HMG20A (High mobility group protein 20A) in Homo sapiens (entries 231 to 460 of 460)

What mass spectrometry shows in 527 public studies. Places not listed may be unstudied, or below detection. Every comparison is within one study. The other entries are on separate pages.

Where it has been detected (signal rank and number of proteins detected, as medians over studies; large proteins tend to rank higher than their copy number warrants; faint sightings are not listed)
• HEL cells [rank 3300 of 5500 (1 study)]
• cortical organoids [rank 3300 of 5400 (2 studies)]
• HT-29 cells [rank 4100 of 8300 (4 studies, 2400 to 4700)]
• NT2-D1 cells [rank 3100 of 4800 (1 study)]
• H4 cells [rank 3200 of 5100 (1 study)]
• mammary epithelial and breast cancer cell lines [rank 2900 of 4300 (1 study)]
• granulosa cells [rank 3000 of 4600 (1 study)]
• MM.1S cells [rank 3400 of 5900 (5 studies, 2700 to 4000)]
• Hep3B2.1-7 cells [rank 3600 of 6600 (1 study)]
• PANC-1 cells [rank 4000 of 7800 (3 studies, 2700 to 4100)]
• LM3 cells [rank 3300 of 5300 (1 study)]
• HPAC cells [rank 3500 of 6100 (1 study)]
• AML cells [rank 3500 of 6000 (3 studies, 2800 to 3700)]
• midbrain organoids [rank 3600 of 6300 (1 study)]
• SU.86.86 cells [rank 4000 of 7900 (1 study)]
• astrocytes (Homo sapiens with Severe acute respiratory syndrome coronavirus 2) [rank 3400 of 5600 (1 study)]
• NCI-H1568 cells [rank 3800 of 7200 (1 study)]
• AML blasts [rank 3400 of 5800 (2 studies, 2800 to 4100)]
• ARPE-19 cells [rank 4100 of 8300 (1 study)]
• T47D cells [rank 3600 of 6400 (2 studies, 3500 to 3800)]
• BT-549 cells [rank 3900 of 7200 (2 studies, 3600 to 4100)]
• lung endothelial cells [rank 4200 of 8500 (1 study)]
• SUM159PT cells [rank 3400 of 5500 (3 studies, 3100 to 3600)]
• Calu-3 cells (Homo sapiens with Severe acute respiratory syndrome coronavirus 2) [rank 3900 of 7400 (3 studies, 3500 to 4600)]
• MM6 cells [rank 3500 of 5900 (1 study)]
• mesangial cells [rank 3800 of 6800 (1 study)]
• HUVEC [rank 4000 of 7500 (4 studies, 3700 to 6200)]
• Mono-Mac-6 cells [rank 3600 of 6000 (1 study)]
• prostate cancer organoids [rank 3900 of 7100 (1 study)]
• MDA-MB-231 cells [rank 3600 of 6200 (15 studies, middle half 2500 to 4100)]
• cardiac endothelial cells [rank 4300 of 8400 (1 study)]
• H9 embryonic stem cells [rank 3100 of 4600 (1 study)]
• kidney [rank 3700 of 6400 (1 study)]
• trophectoderm-like cells [rank 4300 of 8600 (1 study)]
• kidney endothelial cells [rank 4300 of 8500 (1 study)]
• iPSC-derived macrophages [rank 4500 of 9100 (1 study)]
• PC-3 cells [rank 4000 of 7500 (5 studies, 3200 to 5100)]
• LS174T cells [rank 3600 of 6000 (1 study)]
• lung [rank 4600 of 9800 (2 studies, 4400 to 4900)]
• SK-MEL-2 cells [rank 3800 of 6600 (1 study)]
• Huh7 cells (Homo sapiens with SARS coronavirus) [rank 3800 of 6500 (1 study)]
• pancreatic islets [rank 3900 of 6900 (1 study)]
• aortic endothelial cells [rank 4400 of 8600 (1 study)]
• GAMG cells [rank 4000 of 7000 (2 studies, 3900 to 4000)]
• intestinal epithelial cell monolayers [rank 3500 of 5500 (1 study)]
• pluripotent stem cells [rank 3600 of 5600 (1 study)]
• VL-17A cells [rank 3700 of 6100 (1 study)]
• HLE-B3 cells [rank 3200 of 4600 (1 study)]
• microglia [rank 4100 of 7200 (1 study)]
• HFF-1 cells [rank 4000 of 7200 (2 studies, 3700 to 4400)]
• OVCAR-8 cells [rank 3700 of 6000 (1 study)]
• aortic smooth muscle cells [rank 3500 of 5300 (1 study)]
• fibroblasts [rank 4100 of 7200 (2 studies, 3700 to 4500)]
• A2780 cells [rank 4200 of 7600 (2 studies, 4000 to 4400)]
• Caco-2 cells [rank 4100 of 7100 (2 studies, 3700 to 4500)]
• prostate cancer cells [rank 4400 of 8400 (2 studies, 4100 to 4800)]
• dentate gyrus [rank 3400 of 4900 (1 study)]
• fibroblasts (Homo sapiens with Human betaherpesvirus 5) [rank 4000 of 6900 (1 study)]
• MCF10A cells [rank 4200 of 7300 (4 studies, 2600 to 4300)]
• SW1463 cells [rank 4500 of 8600 (1 study)]
• HFFF-TERT fibroblasts (Homo sapiens with Human betaherpesvirus 5) [rank 4300 of 7800 (1 study)]
• stem cell-derived cerebral organoids [rank 3700 of 5600 (1 study)]
• lentoid bodies [rank 4600 of 8700 (1 study)]
• naive T cells [rank 3600 of 5400 (1 study)]
• MelJuSo cells [rank 4000 of 6700 (1 study)]
• 1BR3-hTERT cells [rank 4200 of 7400 (1 study)]
• brain endothelial cells [rank 4600 of 8500 (1 study)]
• AsPC-1 cells [rank 4100 of 6700 (1 study)]
• liver endothelial cells [rank 4600 of 8400 (1 study)]
• osteosarcoma cells [rank 4200 of 7100 (1 study)]
• MIA PaCa-2 cells [rank 4100 of 6800 (5 studies, 3500 to 4800)]
• DKFZ-BT40 cells [rank 3800 of 5600 (1 study)]
• craniopharyngioma [rank 3600 of 5300 (1 study)]
• renal proximal tubular epithelial cells (Homo sapiens with BK polyomavirus) [rank 4000 of 6400 (1 study)]
• liver [rank 4100 of 6600 (2 studies, 3300 to 4900)]
• low-grade serous ovarian carcinoma cell lines [rank 3800 of 5500 (1 study)]
• articular chondrocytes [rank 4300 of 7200 (1 study)]
• astrocytes [rank 3800 of 5600 (1 study)]
• Ewing sarcoma xenograft tumors (Homo sapiens with Mus musculus) [rank 3800 of 5600 (1 study)]
• SCaBER cells [rank 3800 of 5400 (1 study)]
• exocrine pancreas [rank 4200 of 6700 (1 study)]
• renal proximal tubular epithelial cells [rank 4100 of 6400 (1 study)]
• U1 cells (Homo sapiens with Human immunodeficiency virus 1) [rank 4100 of 6400 (1 study)]
• giant cell tumor of bone cells [rank 4300 of 7000 (1 study)]
• OCI-Ly1 cells [rank 4600 of 7900 (1 study)]
• LM2 cells [rank 4400 of 7400 (1 study)]
• blood outgrowth endothelial cells [rank 4700 of 8300 (1 study)]
• HCT116 cells [rank 4700 of 8300 (6 studies, 4000 to 5600)]
• colorectal tumor [rank 5200 of 10000 (1 study)]
• LNCaP cells [rank 4500 of 7600 (2 studies, 4400 to 4700)]
• iPSC-derived endothelial cells [rank 4300 of 6700 (1 study)]
• MFM223 and MDA-MB-231 cells [rank 4400 of 6900 (1 study)]
• jejunal enterocytes [rank 4200 of 6200 (1 study)]
• pancreatic tumor [rank 4800 of 8200 (2 studies, 4400 to 5300)]
• GSC456 glioblastoma stem cells [rank 4500 of 7000 (1 study)]
• IMR-90 cells [rank 4600 of 7500 (1 study)]
• SNU-C5 cells [rank 4800 of 8000 (1 study)]
• patient-derived tumoroids [rank 4400 of 6600 (1 study)]
• NCI-H292 cells [rank 4200 of 6000 (1 study)]
• iPSC-derived astrocytes [rank 4500 of 6800 (2 studies, 4400 to 4500)]
• osteoblasts [rank 4600 of 7100 (1 study)]
• A-498 cells [rank 4700 of 7400 (1 study)]
• organotypic epidermis [rank 4400 of 6700 (1 study)]
• melanoma [rank 4700 of 7400 (2 studies, 4400 to 5000)]
• prefrontal cortex [rank 5000 of 8500 (1 study)]
• cardiac organoids [rank 4400 of 6600 (1 study)]
• A549-hACE2 cells (Homo sapiens with Severe acute respiratory syndrome coronavirus 2) [rank 4500 of 6700 (1 study)]
• cancer-associated fibroblasts [rank 4500 of 6700 (2 studies, 4200 to 4800)]
• bone marrow mesenchymal stem cells [rank 4600 of 7100 (1 study)]
• A549-hACE2 cells [rank 4500 of 6700 (1 study)]
• hTERT RPE-1 cells [rank 4900 of 7800 (2 studies, 4500 to 5300)]
• SNU-C5 cells (Homo sapiens with Escherichia coli) [rank 5300 of 9100 (1 study)]
• kidney tubular epithelial cells [rank 5400 of 9200 (1 study)]
• H1299 cells [rank 4900 of 7500 (2 studies, 4800 to 4900)]
• retinal pigment epithelium [rank 4800 of 7100 (1 study)]
• SEM cells [rank 5100 of 8100 (1 study)]
• skin organoid epidermis [rank 4800 of 7100 (1 study)]
• lymphoma cell lines [rank 5700 of 9100 (1 study)]
• U-87 MG cells [rank 5300 of 7900 (2 studies, 5100 to 5500)]
• endothelial colony forming cells [rank 5700 of 8300 (1 study)]
• head and neck squamous cell carcinoma tumor [rank 6300 of 9200 (1 study)]

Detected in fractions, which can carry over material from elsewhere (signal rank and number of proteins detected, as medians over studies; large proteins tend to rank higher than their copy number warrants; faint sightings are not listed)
• HEK293F cells, nucleus [rank 800 of 5100 (1 study)]
• HEK293 cells, chromatin [rank 910 of 4500 (1 study)]
• U2OS cells, chromatin [rank 900 of 3600 (2 studies, 820 to 990)]
• naive pluripotent stem cells, chromatin [rank 1600 of 5600 (1 study)]
• iPSC-derived cardiac fibroblast matrix, decellularized extracellular matrix [rank 1700 of 5700 (1 study)]

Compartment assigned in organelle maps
• nucleus [NCI-H1568 cells, NCI-H727 cells, Flp-In 293 cells, U2OS cells, liver, HEK293 cells, SGBS adipocytes, SGBS preadipocytes, iNeurons]
• nucleus, including speckles [HCC827 cells, MCF7 cells, NCI-H322 cells, U251 cells]

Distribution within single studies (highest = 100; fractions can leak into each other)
• HCC1599 cells 100, SUM185PE cells 98, HCC1937 cells 96, MDA-MB-468 cells 70, down to MDA-MB-231 cells 54
• embryoid bodies 100, induced pluripotent stem cells 60, foreskin fibroblasts 49
• HT-29 cells 100, induced pluripotent stem cells 53, RKO cells 36
• HEL92.1.7 cells 100, SET-2 cells 79, RS4;11 cells 57, SKM-1 cells 57, down to HL-60 cells 20
• Jurkat cells 100, HEK293T cells 84, CAL-33 cells 70, SK-N-AS cells 50
• SNU-182 cells 100, PH5CH hepatocytes 47, HuH-6 cells 44, Hep3B cells 41, down to HLE cells 19
• SNU-182 cells 100, PH5CH cells 47, Huh-6 cells 44, Hep3B cells 41, down to HLE cells 19
• fractions of neural stem cells: nucleus 100, cytosol 7, whole 6

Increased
• ITM2B knockdown vs control — migrasomes purified from human 786-O renal carcinoma cells — 1.5-fold (n=3)
• vemurafenib (24 h) vs untreated — human A375 melanoma cells — 1.6-fold (n=3)
• SARS-CoV-2 infection vs mock — primary human brain astrocytes cultured from healthy cortical tissue — 1.4-fold (n=3)
• HIV-1 and SARS-CoV-2 co-infection vs mock — primary human brain astrocytes cultured from healthy cortical tissue — 1.8-fold (n=3)
• embryoid bodies vs iPSCs — embryoid bodies differentiated from human hi12 iPSCs vs human hi12 induced pluripotent stem cells — 1.6-fold (n=3)
• heat shock vs control — crude chromatin fraction of human HEK293 cells — 1.6-fold (n=3)
• day 4 vs day 0 of neuronal differentiation — H9 human embryonic stem cells differentiating into induced neurons by NGN2 induction — 1.4-fold (n=2)
• day 6 vs day 0 of neuronal differentiation — H9 human embryonic stem cells differentiating into induced neurons by NGN2 induction — 1.5-fold (n=2)
• day 8 vs day 0 of neuronal differentiation — H9 human embryonic stem cells differentiating into induced neurons by NGN2 induction — 1.4-fold (n=2)
• day 10 vs day 0 of neuronal differentiation — H9 human embryonic stem cells differentiating into induced neurons by NGN2 induction — 1.5-fold (n=2)
• day 12 vs day 0 of neuronal differentiation — H9 human embryonic stem cells differentiating into induced neurons by NGN2 induction — 1.5-fold (n=2)
• iPSC 201B7 vs parental dermal fibroblasts — human induced pluripotent stem cells 201B7 vs human dermal fibroblasts HDF1388 in culture — 2.7-fold (n=3)
• day 7 of neuronal differentiation vs undifferentiated iPSCs — human KOLF2.1J iPSCs differentiated into neurons in culture — 1.6-fold (n=5)
• day 7 of differentiation vs day 0 iPSCs — human Ff-I01 iPSCs differentiated into hepatocyte-like cells in 2D culture — 1.7-fold (n=3)
• day 9 of differentiation vs day 0 iPSCs — human Ff-I01 iPSCs differentiated into hepatocyte-like cells in 2D culture — 1.5-fold (n=3)
• day 11 of differentiation vs day 0 iPSCs — human Ff-I01 iPSCs differentiated into hepatocyte-like cells in 2D culture — 1.4-fold (n=3)
• differentiation day 2 (48 h) vs proliferating myoblasts (day -1) — immortalized human KM155C25 skeletal muscle satellite cells — 1.3-fold (n=3)
• differentiation day 4 (96 h) vs proliferating myoblasts (day -1) — immortalized human KM155C25 skeletal muscle satellite cells — 1.3-fold (n=3)
• squamous cell carcinoma vs adenocarcinoma — primary non-small cell lung tumours from patients — 2-fold (n=24)
• Pladienolide B (1.5 nM, 48 h) vs untreated — human SW620 colorectal adenocarcinoma cells — 1.3-fold (n=3)
• reconditioning with whole blood vs decellularized — tissue-engineered human veins — 1.5-fold (n=15)

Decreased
• 22Rv1 prostate cancer cells vs benign RWPE-1 cells, both in MEM — human 22Rv1 prostate cancer cells vs human RWPE-1 benign prostate epithelial cells — quantified only in RWPE-1 MEM (n=3)
• CR-1-31-B (10 nM, 36 h) vs DMSO — human A375 melanoma cells — 1.7-fold (n=4)
• BRAF-inhibitor-resistant A375R vs parental A375, both DMSO-treated — BRAF-inhibitor-resistant human A375R melanoma cells selected with PLX4032 vs human A375 melanoma cells — 1.5-fold (n=4)
• cortical organoids (BrainPhys medium) vs undifferentiated iPSCs — 10-week cortical organoids differentiated from human induced pluripotent stem cells vs human induced pluripotent stem cells (UCLiOO017-A-1 line) — 1.7-fold (n=3)
• 5 µM FRB44 vs untreated — patient-derived GNS166 glioma stem cells cultured as adherent neural stem cell cultures — 2-fold (n=4)
• 5 µM FRB56 vs untreated — patient-derived GNS166 glioma stem cells cultured as adherent neural stem cell cultures — 1.8-fold (n=4)
• IFNα2a vs untreated, in USP18 knockout — human HAP1 cells — quantified only in KO (n=3)
• miR-940 overexpression vs control pre-miR transfection — human HT-1080 fibrosarcoma cells — 2-fold (n=4)
• day 60 vs day 5 of maturation, cTnC D65A mutant — human iPSC-derived cardiomyocytes — 2.2-fold (n=3)
• iPSC-derived endothelial cells (day 21) vs undifferentiated iPSCs — human iPSC-derived endothelial cells vs human induced pluripotent stem cells — 2.4-fold (n=3)
• day 21 of differentiation vs day 0 iPSCs — human Ff-I01 iPSCs differentiated into hepatocyte-like cells in 2D culture — 1.5-fold (n=3)
• heat shock (0 h recovery) vs mock shock — NP-40-soluble proteins of human K562 cells — 2.1-fold (n=3)
• imatinib-resistant ImR vs parental K562, both drug-free — human K562 chronic myeloid leukemia cells and their imatinib-resistant derivative ImR — 1.7-fold (n=4)
• LNCaP prostate cancer cells vs benign RWPE-1 cells, both in MEM — human LNCaP prostate cancer cells vs human RWPE-1 benign prostate epithelial cells — quantified only in RWPE-1 MEM (n=3)
• palbociclib (7 days) vs DMSO, in serum-containing medium — human MDA-MB-231 breast cancer cells — 1.4-fold (n=2)
• palbociclib (7 days) vs DMSO, serum-free medium for the last 24 h — human MDA-MB-231 breast cancer cells — 1.4-fold (n=3)
• PC3 prostate cancer cells vs benign RWPE-1 cells, both in MEM — human PC3 prostate cancer cells vs human RWPE-1 benign prostate epithelial cells — 3.4-fold (n=3)
• day 18 vs day 0 of neuronal induction, 2D culture — human ReNcell neural stem cells differentiated into neurons — 1.4-fold (n=2)
• day 18 vs day 0 of neuronal induction, 3D culture — human ReNcell neural stem cells differentiated into neurons — 1.4-fold (n=2)
• palbociclib alone (enlarged) vs palbociclib plus Torin1 for 6 days — human RPE1 cells arrested in G1 with palbociclib — 1.4-fold (n=3)
• 10 µM TBBPA vs DMSO (8 days) — in vitro differentiated human SGBS adipocytes — 1.8-fold (n=4)
• 10 µM TCBPA vs DMSO (8 days) — in vitro differentiated human SGBS adipocytes — 1.6-fold (n=4)
• FT671 vs DMSO, undifferentiated — human SH-SY5Y neuroblastoma cells — 1.6-fold (n=3)
• 500 nM decitabine vs untreated — human SKOV3-IP1 ovarian cancer cells — 1.7-fold (n=3)
• Semliki Forest virus infection vs mock — human THP-1 cells — 1.6-fold (n=4)
• PMA-differentiated M0 macrophages vs undifferentiated THP-1 monocytes — PMA-differentiated human THP-1 macrophages vs human THP-1 cells — 1.8-fold (n=3)
• etoposide-resistant WERI-ETOR vs parental WERI-RB1 — human WERI-RB1 retinoblastoma cells — 1.9-fold (n=5)
• aging vs control — human WI-38 fibroblast cells — 1.8-fold

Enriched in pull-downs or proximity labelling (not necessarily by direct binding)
• SpCas9-Flag pull-down vs negative control pull-down — anti-FLAG pull-downs from human DU145 cells — 3.9-fold (n=3)
• BirA*-ARGLU1 pull-down vs BirA* alone, both vehicle-treated — BioID streptavidin pull-downs of BirA*-ARGLU1 from human Flp-In T-REx 293 cells vs streptavidin pull-downs of BirA* control from human Flp-In T-REx 293 cells — quantified only in ARGLU1 vehicle (n=2)
• IQGAP3 promoter region 1 DNA pull-down vs control pull-down — biotinylated DNA pull-downs from nuclear extracts of human glioblastoma stem cells — 5.2-fold (n=2)
• anti-FLAG (FLAG-TCF7L1) pull-down vs IgG control — chromatin immunoprecipitates from doxycycline-induced human H9-TCF7L1 embryonic stem cells — 10-fold (n=3)
• HDAC1-FLAG pull-down vs control pull-down — anti-FLAG pull-downs from human HAP1 cells — 280-fold (n=3)
• GSE1-V5 pull-down vs untagged control pull-down, both etoposide-treated — anti-V5 pull-downs from human HAP1 cells — 330-fold (n=3)
• SRBD1-HA pull-down vs parental cells without HA tag — anti-HA pull-downs from formaldehyde-crosslinked human HAP1 cells — 2-fold (n=4)
• EYA4-APEX vs cytosolic APEX — APEX proximity-labelling streptavidin pull-downs from human HEK293 cells expressing mu-opioid receptor — 5.5-fold (n=3)
• PSMA4-miniTurbo pull-down vs miniTurbo-only control pull-down, both untreated — streptavidin pull-downs of biotinylated proteins from human HEK293 (Flp-In T-REx) cells expressing PSMA4-miniTurbo vs streptavidin pull-downs of biotinylated proteins from human HEK293 (Flp-In T-REx) cells expressing miniTurbo alone — 2-fold (n=4)
• KAT6A wild-type pull-down vs GFP alone — anti-FLAG pull-downs from human HEK293 cells stably expressing FLAG-HA-tagged proteins — quantified only in KAT6A wild-type (n=2)
• KAT6A WH1 KQ-AA mutant pull-down vs GFP alone — anti-FLAG pull-downs from human HEK293 cells stably expressing FLAG-HA-tagged proteins — quantified only in KAT6A WH1 mutant (n=3)
• EHMT2-BirA*Flag pull-down vs BirA*Flag alone — streptavidin pull-downs from human HEK293 cells — 8.3-fold (n=3)
• anti-CCT3 IP vs mock IgG IP, nuclear fraction — pull-downs from the nuclear fraction of DSP-crosslinked human HEK293-F cells — quantified only in nucleus CCT3 (n=4)
• BirA*-PHF21A pull-down vs BirA*-NLS — streptavidin pull-downs from human HEK293T cells transiently expressing BirA* fusion proteins — 15-fold (n=3)
• nucleosome pull-down vs empty beads — streptavidin-bead pull-downs from human HEK293T cell lysate — quantified only in nucleosome (n=3)
• chromatosome (unmodified H1.2) pull-down vs empty beads — streptavidin-bead pull-downs from human HEK293T cell lysate — quantified only in chromatosome unmodified (n=3)
• MAFG miniTurbo pull-down (DMSO) vs NLS-miniTurbo control — streptavidin pull-downs of biotinylated proteins from human HEK293T cells expressing miniTurbo fusions — quantified only in MAFG DMSO (n=2)
• VPS72 antibody IP vs GFP antibody IP — native mononucleosome chromatin immunoprecipitates from human HEK293T cells — quantified only in VPS72 IP (n=2)
• GFP-LSD1 pull-down vs control pull-down — anti-GFP pull-downs from nuclear extracts of human K562 cells — 3600-fold (n=3)
• JUN IP in DMSO-treated cells vs JUN IP in JUN-knockout cells — anti-JUN immunoprecipitates from nuclear extracts of human SAOS-2 cells — quantified only in DMSO IP (n=4)
• XPC-GFP pull-down vs GFP-NLS pull-down, both UV-C irradiated — anti-GFP pull-downs from human U2OS (FRT) XPC-knockout cells expressing GFP-tagged proteins — 7.9-fold (n=4)
• GFP-PARP2 pull-down vs GFP alone, both UV-C irradiated — anti-GFP pull-downs from human U2OS (FRT) cells expressing GFP-tagged proteins — quantified only in PARP2, UV (n=4)
• SUMO2/3 pull-down vs IgG control pull-down, vehicle-treated — RIME chromatin pull-downs from human VCaP cells — quantified only in SUMO DMSO vehicle (n=3)

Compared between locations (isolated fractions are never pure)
• late vs early endosomes, infected without amphotericin B — Homo sapiens A549 cells — 1.5-fold higher (n=3)
• nucleus vs cytosol, resting cells — Homo sapiens CD4+ T cells — 3.8-fold higher (n=3)
• isolated cerebral vessels vs bulk cortical tissue — cortical brain tissue of healthy adult humans — 3.2-fold higher (n=4)
• nucleus vs cytoplasm in mock-infected cells — Homo sapiens cultured cells — 23-fold higher (n=4)
• nuclear vs cytoplasmic fraction, mock-infected — Homo sapiens foreskin fibroblasts — quantified only in Nucleus mock (n=3)
• nuclear fraction vs cytoplasmic fraction — Homo sapiens HEK293F cells — 27-fold higher (n=4)
• HLE cells vs PH5CH hepatocytes — Homo sapiens — 2.4-fold lower (n=3)
• HT-29 cells vs iPSCs — Homo sapiens — 1.8-fold higher (n=3)
• HUVECs vs iPSCs — Homo sapiens — 2.4-fold lower (n=3)
• nucleus vs whole cell input — human neural stem cells — 15-fold higher (n=4)
• nucleus vs cytosol — human neural stem cells — 13-fold higher (n=4)
• hSYN1::dTomato+ neurons vs SOX2::EGFP+ progenitors at day 40 — Homo sapiens — 2-fold higher (n=3)
• hSYN1::dTomato+ neurons vs SOX2::EGFP+ progenitors at day 60 — Homo sapiens — 1.4-fold higher (n=3)
• RKO cells vs iPSCs — Homo sapiens — 1.5-fold lower (n=3)
• SCC-25 cells vs HSC-6 cells — Homo sapiens — 1.5-fold lower (n=3)

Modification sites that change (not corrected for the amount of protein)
• S105 phosphorylation (Q9NP66): hypoxia and glucose deprivation vs normoxia and glucose-replete — human 5637 bladder cancer cells — 1.6-fold lower (n=3)
• S105 phosphorylation (Q9NP66): activation for 6 h vs unstimulated — human Jurkat T cells — 2-fold higher (n=3)
• S105 phosphorylation (Q9NP66): MRTX1257 (24 h) vs DMSO — human MIA PaCa-2 pancreatic cancer cells — 1.6-fold lower (n=4)
• S105 phosphorylation (Q9NP66): cisplatin for 24 h vs untreated, V5 control cells — human OVCAR5 ovarian cancer cells — 1.8-fold lower (n=4)
• S105 phosphorylation (Q9NP66): cisplatin for 24 h vs untreated, V5-CT45 cells — human OVCAR5 ovarian cancer cells — 2.4-fold lower (n=4)
• S105 phosphorylation (Q9NP66): hypoxia and glucose deprivation vs normoxia and glucose-replete — human T24 bladder cancer cells — 2-fold lower (n=3)
• S20 phosphorylation (Q9NP66): vvDD-IL2 vaccinia virus infection vs mock — human PANC-1 pancreatic carcinoma cells — 1.6-fold higher (n=4)